== Proximity labelling around the conoid protein CGP in Toxoplasma gondii tachyzoites ==

CGP is a conoid-associated protein of Toxoplasma gondii that is needed to activate gliding motility and to keep the preconoidal rings stable at the apical tip. Here CGP was endogenously fused to the promiscuous biotin ligase TurboID in RH tachyzoites grown in human foreskin fibroblasts. The parasites were given biotin for six hours, and biotinylated proteins were captured on streptavidin beads. Pull-downs from the parental strain without TurboID serve as the background control.

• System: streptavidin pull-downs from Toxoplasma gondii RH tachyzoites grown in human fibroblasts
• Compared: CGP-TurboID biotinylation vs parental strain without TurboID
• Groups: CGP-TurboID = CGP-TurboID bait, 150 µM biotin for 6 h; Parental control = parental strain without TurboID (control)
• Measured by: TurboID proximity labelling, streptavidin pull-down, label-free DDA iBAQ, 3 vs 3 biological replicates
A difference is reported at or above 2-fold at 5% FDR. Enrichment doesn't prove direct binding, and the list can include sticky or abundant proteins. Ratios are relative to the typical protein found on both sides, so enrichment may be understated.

Of 108 proteins compared, 12 were enriched.

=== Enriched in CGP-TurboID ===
Alveolin domain containing intermediate filament IMC4 (TGGT1_231630) [A0A125YPY9]: 82×; CMGC kinase, CK2 family (TGGT1_263070) [S7WDT1]: 11×; Apical complex lysine methyltransferase (TGGT1_216080) [A0A125YQK7]: 8.3×; Uncharacterized protein (TGGT1_284620) [S7VWD9]: 7.8×; Heat shock protein HSP70 (TGGT1_273760) [A0A125YP12]: 6.8×; Tubulin beta chain (TGGT1_221620) [A0A125YYZ4]: 5.7×.

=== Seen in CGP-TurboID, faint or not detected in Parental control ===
Protein phosphatase 2C domain-containing protein (TGGT1_232340) [S7WBN1]: 3/3 replicates; PDI family protein (TGGT1_232410) [A0A125YMM2]: 3/3 replicates; Alveolin domain containing intermediate filament IMC10 (TGGT1_230210) [S7WBA5]: 3/3 replicates; STEEP1 domain-containing protein (TGGT1_269410) [A0A125YSR6]: 3/3 replicates; Uncharacterized protein (TGGT1_245560) [S7WA17]: 3/3 replicates; Alveolin domain containing intermediate filament IMC3 (TGGT1_216000) [A0A125YIN0]: 3/3 replicates.

The enriched proteins include the alveolin intermediate-filament proteins IMC3, IMC4 and IMC10 of the inner membrane complex, the apical complex lysine methyltransferase and beta-tubulin, all consistent with the parasite's apical and cortical cytoskeleton. Proximity labelling marks proteins near the bait within a few nanometres, so hits are neighbours and not necessarily direct binders. Abundant chaperones such as HSP70 can also be labelled on the way to folding the fusion protein.